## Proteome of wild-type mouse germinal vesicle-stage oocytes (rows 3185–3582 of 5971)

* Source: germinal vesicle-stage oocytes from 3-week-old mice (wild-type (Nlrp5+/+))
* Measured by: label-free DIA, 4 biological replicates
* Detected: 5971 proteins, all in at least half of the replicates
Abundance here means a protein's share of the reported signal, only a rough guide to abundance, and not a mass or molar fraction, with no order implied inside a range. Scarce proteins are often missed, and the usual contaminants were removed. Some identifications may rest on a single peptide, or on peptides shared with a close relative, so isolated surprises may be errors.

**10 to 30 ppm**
gene_name	description
Aak1	AP2-associated protein kinase 1
Aamdc	Mth938 domain-containing protein
Abcb1b	ATP-dependent translocase ABCB1
Acbd5	Acyl-CoA-binding domain-containing protein 5
Ace	Angiotensin-converting enzyme
Adam17	Disintegrin and metalloproteinase domain-containing protein 17
Agk	Acylglycerol kinase, mitochondrial
Amn1	Protein AMN1 homolog
Anapc2	Anaphase-promoting complex subunit 2
Arel1	Apoptosis-resistant E3 ubiquitin protein ligase 1
Arfgef3	Brefeldin A-inhibited guanine nucleotide-exchange protein 3
Arfip2	Arfaptin-2
Arhgap42	Rho GTPase-activating protein 42
Arl6	ADP-ribosylation factor-like protein 6
Ascc2	Activating signal cointegrator 1 complex subunit 2
Ash2l	Set1/Ash2 histone methyltransferase complex subunit ASH2
Atg3	Ubiquitin-like-conjugating enzyme ATG3
Atg4a	Cysteine protease ATG4A
Atp1b3	Sodium/potassium-transporting ATPase subunit beta-3
Atp5mc2	ATP synthase F(0) complex subunit C2, mitochondrial
Atp6v1g1	V-type proton ATPase subunit G 1
Atr	Serine/threonine-protein kinase ATR
Atrn	Attractin
Avl9	Late secretory pathway protein AVL9 homolog
B4galt2	Beta-1,4-galactosyltransferase 2
Bckdha	2-oxoisovalerate dehydrogenase subunit alpha, mitochondrial
Bclaf3	BCLAF1 and THRAP3 family member 3
Blvrb	Flavin reductase (NADPH)
Bmpr1b	Bone morphogenetic protein receptor type-1B
Bop1	Ribosome biogenesis protein BOP1
Borcs5	BLOC-1-related complex subunit 5
Brat1	Integrator complex assembly factor BRAT1
Bsdc1	BSD domain-containing protein 1
Camk2d	Calcium/calmodulin-dependent protein kinase type II subunit delta
Capns1	Calpain small subunit 1
Castor2	Cytosolic arginine sensor for mTORC1 subunit 2
Cbx3	Chromobox protein homolog 3
Ccar1	Cell division cycle and apoptosis regulator protein 1
Ccar2	Cell cycle and apoptosis regulator protein 2
Ccdc127	Coiled-coil domain-containing protein 127
Ccnk	Cyclin-K
Ccno	Cyclin-O
Cd177	CD177 antigen
Cd36	Platelet glycoprotein 4
Cdc16	Cell division cycle protein 16 homolog
Cdc23	Cell division cycle protein 23 homolog
Cdc5l	Cell division cycle 5-like protein
Cdh2	Cadherin-2
Cdk11b	Cyclin-dependent kinase 11B
Cdk9	Cyclin-dependent kinase 9
Cds2	Phosphatidate cytidylyltransferase 2
Ceacam2	Cell adhesion molecule CEACAM2
Cenpu	Centromere protein U
Chaf1b	Chromatin assembly factor 1 subunit B
Ciao3	Cytosolic iron-sulfur assembly component 3
Cisd3	CDGSH iron-sulfur domain-containing protein 3, mitochondrial
Ckmt1	Creatine kinase U-type, mitochondrial
Commd7	COMM domain-containing protein 7
Cox10	Protoheme IX farnesyltransferase, mitochondrial
Cox5a	Cytochrome c oxidase subunit 5A, mitochondrial
Cpd	Carboxypeptidase D
Cpsf7	Cleavage and polyadenylation specificity factor subunit 7
Csk	Tyrosine-protein kinase CSK
Csnk1g1	Casein kinase I isoform gamma-1
Csrp2	Cysteine and glycine-rich protein 2
Cst3	Cystatin-C
Ctr9	RNA polymerase-associated protein CTR9 homolog
Ctsz	Cathepsin Z
Cux1	Protein CASP
Cyp11a1	Cholesterol side-chain cleavage enzyme, mitochondrial
Cyth3	Cytohesin-3
Dctn5	Dynactin subunit 5
Dcun1d5	DCN1-like protein 5
Dcxr	L-xylulose reductase
Ddrgk1	DDRGK domain-containing protein 1
Decr1	2,4-dienoyl-CoA reductase [(3E)-enoyl-CoA-producing], mitochondrial
Dennd4c	DENN domain-containing protein 4C
Derl2	Derlin-2
Dgat1	Diacylglycerol O-acyltransferase 1
Dhrs7b	Dehydrogenase/reductase SDR family member 7B
Dhx40	Probable ATP-dependent RNA helicase DHX40
Diablo	Diablo IAP-binding mitochondrial protein
Diaph3	Protein diaphanous homolog 3
Dkc1	H/ACA ribonucleoprotein complex subunit DKC1
Dlg1	Disks large homolog 1
Dnajc5	DnaJ homolog subfamily C member 5
Dock6	Dedicator of cytokinesis protein 6
Dpysl4	Dihydropyrimidinase-related protein 4
Dtd1	D-aminoacyl-tRNA deacylase 1
Dtnbp1	Dysbindin
Dut	Deoxyuridine 5'-triphosphate nucleotidohydrolase
Dynlrb1	Dynein light chain roadblock-type 1
Dynlt3	Dynein light chain Tctex-type 3
Dysf	Dysferlin
Ech1	Delta(3,5)-Delta(2,4)-dienoyl-CoA isomerase, mitochondrial
Edem2	ER degradation-enhancing alpha-mannosidase-like protein 2
Efr3b	Protein EFR3 homolog B
Elovl5	Very long chain fatty acid elongase 5
Emd	Emerin
Eml3	Echinoderm microtubule-associated protein-like 3
Epb41l3	Band 4.1-like protein 3
Epha4	Ephrin type-A receptor 4
Etnk1	Ethanolamine kinase 1
Evi5	Ecotropic viral integration site 5 protein
Fanci	Fanconi anemia group I protein homolog
Far1	Fatty acyl-CoA reductase 1
Fastkd5	FAST kinase domain-containing protein 5, mitochondrial
Fbln1	Fibulin-1
Fbxo42	F-box only protein 42
Fchsd1	F-BAR and double SH3 domains protein 1
Fech	Ferrochelatase, mitochondrial
Fkbp10	Peptidyl-prolyl cis-trans isomerase FKBP10
Fnbp1l	Formin-binding protein 1-like
Fry	Protein furry homolog
Fut8	Alpha-(1,6)-fucosyltransferase
Fyb2	FYN-binding protein 2
Fyco1	FYVE and coiled-coil domain-containing protein 1
Galc	Galactocerebrosidase
Galnt1	Polypeptide N-acetylgalactosaminyltransferase 1
Gcc1	GRIP and coiled-coil domain-containing protein 1
Gemin5	Gem-associated protein 5
Ggps1	Geranylgeranyl pyrophosphate synthase
Ghitm	Growth hormone-inducible transmembrane protein
Gins4	DNA replication complex GINS protein SLD5
Glmp	Glycosylated lysosomal membrane protein
Glul	Glutamine synthetase
Golph3	Golgi phosphoprotein 3
Gpatch11	G patch domain-containing protein 11
Gprc5c	G-protein coupled receptor family C group 5 member C
Gsk3a	Glycogen synthase kinase-3 alpha
Gspt2	Eukaryotic peptide chain release factor GTP-binding subunit ERF3B
Gss	Glutathione synthetase
Gtpbp1	GTP-binding protein 1
H1.8	Histone H1.8
H2az1/H2az2	Histone H2A.Z
Hagh	Hydroxyacylglutathione hydrolase, mitochondrial
Heph	Hephaestin
Herc2	E3 ubiquitin-protein ligase HERC2
Hgsnat	Heparan-alpha-glucosaminide N-acetyltransferase
Hibch	3-hydroxyisobutyryl-CoA hydrolase, mitochondrial
Hip1	Huntingtin-interacting protein 1
Hivep1	Zinc finger protein 40
Hk1	Hexokinase-1
Hnrnpll	Heterogeneous nuclear ribonucleoprotein L-like
Homer1	Homer protein homolog 1
Hps3	BLOC-2 complex member HPS3
Hps5	BLOC-2 complex member HPS5
Hps6	BLOC-2 complex member HPS6
Ica1	Islet cell autoantigen 1
Igsf8	Immunoglobulin superfamily member 8
Ilvbl	2-hydroxyacyl-CoA lyase 2
Ipcef1	Interactor protein for cytohesin exchange factors 1
Ipp	Actin-binding protein IPP
Itch	E3 ubiquitin-protein ligase Itchy
Itsn1	Intersectin-1
Kalrn	Kalirin
Katnal2	Katanin p60 ATPase-containing subunit A-like 2
Kdm1a	Lysine-specific histone demethylase 1A
Keap1	Kelch-like ECH-associated protein 1
Kiaa0513	Uncharacterized protein KIAA0513
Knl1	Outer kinetochore KNL1 complex subunit KNL1
Lamb1	Laminin subunit beta-1
Larp1	La-related protein 1
Ldah	Lipid droplet-associated hydrolase
Leo1	RNA polymerase-associated protein LEO1
Lgals3	Galectin-3
Lima1	LIM domain and actin-binding protein 1
Lsm8	U6 snRNA-associated Sm-like protein LSm8
Ltn1	E3 ubiquitin-protein ligase listerin
Luc7l2	Putative RNA-binding protein Luc7-like 2
Lztfl1	Leucine zipper transcription factor-like protein 1
Madd	MAP kinase-activating death domain protein
Magi1	Membrane-associated guanylate kinase, WW and PDZ domain-containing protein 1
Magt1	Dolichyl-diphosphooligosaccharide--protein glycosyltransferase subunit MAGT1
Map1lc3a	Microtubule-associated protein 1 light chain 3 alpha
Mbl2	Mannose-binding protein C
Mcl1	Induced myeloid leukemia cell differentiation protein Mcl-1 homolog
Mcm3ap	Germinal-center associated nuclear protein
Mdp1	Magnesium-dependent phosphatase 1
Med17	Mediator of RNA polymerase II transcription subunit 17
Men1	Menin
Mettl26	Methyltransferase-like 26
Mgrn1	E3 ubiquitin-protein ligase MGRN1
Mib1	E3 ubiquitin-protein ligase MIB1
Mipep	Mitochondrial intermediate peptidase
Mmab	Corrinoid adenosyltransferase MMAB
Mocs2	Molybdopterin synthase catalytic subunit
Mpc2	Mitochondrial pyruvate carrier 2
Mrpl13	Large ribosomal subunit protein uL13m
Mrps26	Small ribosomal subunit protein mS26
Mrtfb	Myocardin-related transcription factor B
Mtfr1	Mitochondrial fission regulator 1
Mtpap	Poly(A) RNA polymerase, mitochondrial
Mug1	Murinoglobulin-1
Mvb12a	Multivesicular body subunit 12A
Mvd	Diphosphomevalonate decarboxylase
Myo1e	Unconventional myosin-Ie
Nbn	Nibrin
Nbr1	Next to BRCA1 gene 1 protein
Ncbp2	Nuclear cap-binding protein subunit 2
Nckipsd	NCK-interacting protein with SH3 domain
Ndufa12	NADH dehydrogenase [ubiquinone] 1 alpha subcomplex subunit 12
Ndufa2	NADH dehydrogenase [ubiquinone] 1 alpha subcomplex subunit 2
Ndufaf2	NADH dehydrogenase [ubiquinone] 1 alpha subcomplex assembly factor 2
Ndufaf5	Arginine-hydroxylase NDUFAF5, mitochondrial
Nedd1	Protein NEDD1
Nek1	Serine/threonine-protein kinase Nek1
Nek9	Serine/threonine-protein kinase Nek9
Nelfa	Negative elongation factor A
Nelfe	Negative elongation factor E
Nf1	Neurofibromin
Nol11	Nucleolar protein 11
Nop58	Nucleolar protein 58
Npepl1	Probable aminopeptidase NPEPL1
Npm3	Nucleoplasmin-3
Nsun6	tRNA (cytosine(72)-C(5))-methyltransferase NSUN6
Nubpl	Iron-sulfur cluster transfer protein NUBPL
Nudcd2	NudC domain-containing protein 2
Ofd1	Centriole and centriolar satellite protein OFD1
Osbpl2	Oxysterol-binding protein-related protein 2
Oxa1l	Mitochondrial inner membrane protein OXA1L
Oxnad1	Oxidoreductase NAD-binding domain-containing protein 1
P18528	Ig heavy chain V region 6.96
Pacs2	Phosphofurin acidic cluster sorting protein 2
Pals1	Protein PALS1
Pcbd2	Pterin-4-alpha-carbinolamine dehydratase 2
Pctp	Phosphatidylcholine transfer protein
Pfkfb1	6-phosphofructo-2-kinase/fructose-2,6-bisphosphatase 1
Phf5a	PHD finger-like domain-containing protein 5A
Pih1d1	PIH1 domain-containing protein 1
Pik3c2a	Phosphatidylinositol 4-phosphate 3-kinase C2 domain-containing subunit alpha
Pik3ca	Phosphatidylinositol 4,5-bisphosphate 3-kinase catalytic subunit alpha isoform
Pip4p1	Type 1 phosphatidylinositol 4,5-bisphosphate 4-phosphatase
Pla2g15	Lysosomal phospholipase A and acyltransferase
Plcb3	1-phosphatidylinositol 4,5-bisphosphate phosphodiesterase beta-3
Plcg1	1-phosphatidylinositol 4,5-bisphosphate phosphodiesterase gamma-1
Pld1	Phospholipase D1
Plod2	Procollagen-lysine,2-oxoglutarate 5-dioxygenase 2
Plp2	Proteolipid protein 2
Plrg1	Pleiotropic regulator 1
Plxnc1	Plexin-C1
Pnldc1	Poly(A)-specific ribonuclease PNLDC1
Pnpo	Pyridoxine-5'-phosphate oxidase
Poc1a	POC1 centriolar protein homolog A
Pofut1	GDP-fucose protein O-fucosyltransferase 1
Pola2	DNA polymerase alpha subunit B
Polr3e	DNA-directed RNA polymerase III subunit RPC5
Prim1	DNA primase small subunit
Prmt9	Protein arginine N-methyltransferase 9
Psme3ip1	PSME3-interacting protein
Psmg4	Proteasome assembly chaperone 4
Ptpn2	Tyrosine-protein phosphatase non-receptor type 2
Ptpn9	Tyrosine-protein phosphatase non-receptor type 9
Ptrh2	Peptidyl-tRNA hydrolase 2, mitochondrial
Ptrhd1	Putative peptidyl-tRNA hydrolase PTRHD1
Pus10	tRNA pseudouridine synthase Pus10
Pycr2	Pyrroline-5-carboxylate reductase 2
Q8CF25	UPF0575 protein C19orf67 homolog
Rab11fip5	Rab11 family-interacting protein 5
Rab3ip	Rab-3A-interacting protein
Rabgef1	Rab5 GDP/GTP exchange factor
Rabif	Guanine nucleotide exchange factor MSS4
Rae1	mRNA export factor
Ralgapa2	Ral GTPase-activating protein subunit alpha-2
Rap1a	Ras-related protein Rap-1A
Rasa2	Ras GTPase-activating protein 2
Rbbp5	Retinoblastoma-binding protein 5
Rbm10	RNA-binding protein 10
Rbm25	RNA-binding protein 25
Rbm38	RNA-binding protein 38
Rbm39	RNA-binding protein 39
Reep6	Receptor expression-enhancing protein 6
Rel	Proto-oncogene c-Rel
Rmc1	Regulator of MON1-CCZ1 complex
Rnasek	Ribonuclease kappa
Rnf213	E3 ubiquitin-protein ligase RNF213
Rnf216	E3 ubiquitin-protein ligase RNF216
Rnf24	RING finger protein 24
Rnf40	E3 ubiquitin-protein ligase BRE1B
Robo3	Roundabout homolog 3
Rogdi	Protein rogdi homolog
Rpap2	Putative RNA polymerase II subunit B1 CTD phosphatase Rpap2
Rpl34	Large ribosomal subunit protein eL34
Rprd1a	Regulation of nuclear pre-mRNA domain-containing protein 1A
Rps24	Small ribosomal subunit protein eS24
Rps27l	Small ribosomal subunit protein eS27-like
Rptor	Regulatory-associated protein of mTOR
Rras	Ras-related protein R-Ras
Rrp9	U3 small nucleolar RNA-interacting protein 2
Rsc1a1	Regulatory solute carrier protein family 1 member 1
Rsu1	Ras suppressor protein 1
Rtf1	RNA polymerase-associated protein RTF1 homolog
Sart1	U4/U6.U5 tri-snRNP-associated protein 1
Scyl2	SCY1-like protein 2
Sec61a2	Protein transport protein Sec61 subunit alpha isoform 2
Sema4b	Semaphorin-4B
Senp8	Sentrin-specific protease 8
Serinc3	Serine incorporator 3
Serpine2	Glia-derived nexin
Sft2d2	Vesicle transport protein SFT2B
Sfxn3	Sideroflexin-3
Sgf29	SAGA-associated factor 29
Sh3bgrl	Adapter Sh3bgrl
Sh3bp4	SH3 domain-binding protein 4
Shc1	SHC-transforming protein 1
Sipa1l3	Signal-induced proliferation-associated 1-like protein 3
Slc12a6	Solute carrier family 12 member 6
Slc25a25	Mitochondrial adenyl nucleotide antiporter SLC25A25
Slc30a7	Zinc transporter 7
Slc43a3	Equilibrative nucleobase transporter 1
Smarce1	SWI/SNF-related matrix-associated actin-dependent regulator of chromatin subfamily E member 1
Smc3	Structural maintenance of chromosomes protein 3
Snap91	Clathrin coat assembly protein AP180
Snw1	SNW domain-containing protein 1
Snx15	Sorting nexin-15
Snx17	Sorting nexin-17
Snx5	Sorting nexin-5
Snx8	Sorting nexin-8
Son	Protein SON
Sord	Sorbitol dehydrogenase
Spc25	Kinetochore protein Spc25
Spcs1	Signal peptidase complex subunit 1
Spice1	Spindle and centriole-associated protein 1
Spryd4	SPRY domain-containing protein 4
Sptlc2	Serine palmitoyltransferase 2
Srp9	Signal recognition particle 9 kDa protein
Ssh3	Protein phosphatase Slingshot homolog 3
Ssr3	Translocon-associated protein subunit gamma
Ssx2ip	Afadin- and alpha-actinin-binding protein
Stra6	Receptor for retinol uptake STRA6
Strbp	Spermatid perinuclear RNA-binding protein
Stx18	Syntaxin-18
Stx2	Syntaxin-2
Syngr2	Synaptogyrin-2
Taco1	Translational activator of cytochrome c oxidase 1
Tagln	Transgelin
Taok1	Serine/threonine-protein kinase TAO1
Tbc1d13	TBC1 domain family member 13
Tbl2	Transducin beta-like protein 2
Tcea3	Transcription elongation factor A protein 3
Tcl1a	T-cell leukemia/lymphoma protein 1A
Tex19.1	Testis-expressed protein 19.1
Tex30	Testis-expressed protein 30
Tgfbr1	TGF-beta receptor type-1
Them4	Acyl-coenzyme A thioesterase THEM4
Thoc1	THO complex subunit 1
Thoc3	THO complex subunit 3
Thoc6	THO complex subunit 6 homolog
Thumpd3	tRNA (guanine(6)-N(2))-methyltransferase THUMP3
Tmbim1	Protein lifeguard 3
Tmed1	Transmembrane emp24 domain-containing protein 1
Tmem120a	Transmembrane protein 120A
Tmem143	Transmembrane protein 143
Tmem185a	Transmembrane protein 185A
Tmem87a	Transmembrane protein 87A
Tmf1	TATA element modulatory factor
Tmod3	Tropomodulin-3
Tnrc6b	Trinucleotide repeat-containing gene 6B protein
Tom1	Target of Myb1 membrane trafficking protein
Traf2	TNF receptor-associated factor 2
Trappc10	Trafficking protein particle complex subunit 10
Trappc14	Trafficking protein particle complex subunit 14
Trmt1	tRNA (guanine(26)-N(2))-dimethyltransferase
Trmt5	tRNA (guanine(37)-N(1))-methyltransferase
Ttpal	Alpha-tocopherol transfer protein-like
Tuba8	Tubulin alpha-8 chain
Tubal3	Tubulin alpha chain-like 3
Tubgcp5	Gamma-tubulin complex component 5
Uap1l1	UDP-N-acetylhexosamine pyrophosphorylase-like protein 1
Ubac2	Ubiquitin-associated domain-containing protein 2
Ube2j1	Ubiquitin-conjugating enzyme E2 J1
Ubl4a	Ubiquitin-like protein 4A
Ubp1	Upstream-binding protein 1
Ubqln1	Ubiquilin-1
Unc5c	Netrin receptor UNC5C
Usp38	Ubiquitin carboxyl-terminal hydrolase 38
Utp4	U3 small nucleolar RNA-associated protein 4 homolog
Vamp4	Vesicle-associated membrane protein 4
Vkorc1l1	Vitamin K epoxide reductase complex subunit 1-like protein 1
Vps33a	Vacuolar protein sorting-associated protein 33A
Vps36	Vacuolar protein-sorting-associated protein 36
Vps39	Vam6/Vps39-like protein
Washc1	WASH complex subunit 1
Wdhd1	WD repeat and HMG-box DNA-binding protein 1
Wdr20	WD repeat-containing protein 20
Wdr45	WD repeat domain phosphoinositide-interacting protein 4
Wdr45b	WD repeat domain phosphoinositide-interacting protein 3
Wdr81	WD repeat-containing protein 81
Xab2	Pre-mRNA-splicing factor SYF1
Xrcc4	DNA repair protein XRCC4
Xxylt1	Xyloside xylosyltransferase 1
Yes1	Tyrosine-protein kinase Yes
Yipf3	Protein YIPF3
Yipf6	Protein YIPF6
Ypel5	Protein yippee-like 5
Zbtb8os	Protein archease
Zfyve19	Abscission/NoCut checkpoint regulator
Zng1	Zinc-regulated GTPase metalloprotein activator 1